**rpmJ1 Large ribosomal subunit protein bL36A in Streptomyces coelicolor**

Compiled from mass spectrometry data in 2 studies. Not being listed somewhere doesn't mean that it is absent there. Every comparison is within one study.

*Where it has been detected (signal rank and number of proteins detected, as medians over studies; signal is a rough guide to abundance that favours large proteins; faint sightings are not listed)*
* cultured cells — rank 1500 of 2100 (1 study)

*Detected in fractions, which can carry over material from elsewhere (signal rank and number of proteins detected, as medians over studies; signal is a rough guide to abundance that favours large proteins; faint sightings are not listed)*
* cultured cells, 70S ribosome fraction — rank 56 of 390 (1 study)

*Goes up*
* wblC deletion vs wild type, both treated with tetracycline [70S ribosome fractions from Streptomyces coelicolor A3(2) wblC deletion mutant cells vs 70S ribosome fractions from wild-type Streptomyces coelicolor A3(2) cells]: 1.5x (n=4)